Acyl CoA binding protein, putative (Tb927.7.6770), Trypanosoma brucei [Tb927.7.6770:mRNA-p1]

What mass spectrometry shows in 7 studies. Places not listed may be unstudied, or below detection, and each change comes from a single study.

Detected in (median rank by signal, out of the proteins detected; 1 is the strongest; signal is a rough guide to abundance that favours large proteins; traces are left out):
- bloodstream form [#620 of 3900 (1 study)]
- cultured cells [#1100 of 3700 (4 studies, 360 to 2000)]

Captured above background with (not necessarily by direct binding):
- streptavidin pull-downs of biotinylated proteins from Trypanosoma brucei bloodstream-form cells | PABP1-TurboID pull-down vs untagged wild-type control | quantified only in PABP1 bait (n=3)
- streptavidin pull-downs from procyclic Trypanosoma brucei cells | ALPH1-TurboID (endogenous) vs parental cells without TurboID | quantified only in ALPH1 endogenous (n=2)
- streptavidin pull-downs from procyclic Trypanosoma brucei cells | CMGC kinase-TurboID vs parental cells without TurboID | quantified only in CMGC kinase bait (n=3)